== PF3D7_0612100 (Eukaryotic translation initiation factor 3 subunit L), Plasmodium falciparum ==

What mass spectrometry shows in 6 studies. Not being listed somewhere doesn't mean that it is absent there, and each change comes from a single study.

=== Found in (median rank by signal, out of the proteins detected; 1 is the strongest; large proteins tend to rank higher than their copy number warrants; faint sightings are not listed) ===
gametocytes; no. 190 of 4300 (1 study)
cultured cells; no. 340 of 3500 (3 studies, 220 to 710)
asexual blood stage (Plasmodium falciparum with Homo sapiens); no. 530 of 5900 (1 study)
stage V gametocytes; no. 880 of 2300 (1 study)
cultured cells (Plasmodium falciparum with Homo sapiens); no. 1800 of 2500 (1 study)